# Chaetomium thermophilum CTHT_0054520 (DNA-directed RNA polymerase subunit beta) [G0SBR6]

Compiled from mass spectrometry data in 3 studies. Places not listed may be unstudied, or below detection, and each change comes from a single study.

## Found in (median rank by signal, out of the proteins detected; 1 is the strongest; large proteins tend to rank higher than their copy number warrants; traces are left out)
* cultured cells; #1400 of 5000 (1 study)
* mycelium; #2500 of 3700 (1 study)

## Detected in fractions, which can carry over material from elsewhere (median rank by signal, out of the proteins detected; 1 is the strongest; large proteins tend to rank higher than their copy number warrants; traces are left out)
* cultured cells, high-molecular-weight SEC fractions; #680 of 3000 (1 study)